Gallus gallus SPATS2L – Uncharacterized protein [A0A3S5ZPL8]

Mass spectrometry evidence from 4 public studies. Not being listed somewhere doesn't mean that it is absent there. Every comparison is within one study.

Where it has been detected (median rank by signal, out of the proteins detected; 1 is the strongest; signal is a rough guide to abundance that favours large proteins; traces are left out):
bursa of Fabricius (Gallus gallus with Reticuloendotheliosis virus): no. 2300 of 5600 (1 study)
liver: no. 3400 of 5300 (1 study)
DT40 cells: no. 4100 of 6100 (1 study)

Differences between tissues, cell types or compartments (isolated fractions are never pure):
migrasomes (trypsin) vs cell body [Gallus gallus embryo cells]: 1.3-fold lower (n=2)